**Caenorhabditis elegans egg-6 (Leucine-rich repeat-containing protein egg-6)**

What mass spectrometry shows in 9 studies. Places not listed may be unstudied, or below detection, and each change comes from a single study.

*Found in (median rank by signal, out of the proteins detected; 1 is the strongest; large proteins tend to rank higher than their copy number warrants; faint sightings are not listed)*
whole body | #2700 of 5200 (3 studies, 2500 to 3600)
whole organism | #3000 of 4800 (2 studies, 2900 to 3200)
whole animal | #3300 of 5500 (2 studies, 2700 to 4000)

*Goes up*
insoluble protein aggregates from Caenorhabditis elegans; day 6 vs day 0, wild type: 3.9x (n=3)
1-day-old adult Caenorhabditis elegans wild-type worms; cisplatin (300 ug/ml, 6 h) vs untreated: 1.6x (n=4)